ccoN-I – cytochrome-c oxidase, Pseudomonas putida

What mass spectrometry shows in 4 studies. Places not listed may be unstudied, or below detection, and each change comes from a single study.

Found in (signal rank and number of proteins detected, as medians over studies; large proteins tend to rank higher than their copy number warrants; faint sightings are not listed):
  cultured cells	no. 1100 of 2100 (4 studies, 770 to 1200)

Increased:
  Pseudomonas putida KT2440 cells; 0.5 uM PQQ vs DMSO, start-phase culture: 1.6x (n=4)

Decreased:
  Pseudomonas putida KT2440 strain HGL0496 cultured in M9 glucose medium; isoprenol vs no isoprenol: 3.8x (n=3)
  Pseudomonas putida KT2440 strain HGL0500 cultured in M9 glucose medium; isoprenol vs no isoprenol: 4.2x (n=3)
  Pseudomonas putida KT2440 strain HGL0640 cultured in M9 glucose medium; isoprenol vs no isoprenol: 3.6x (n=3)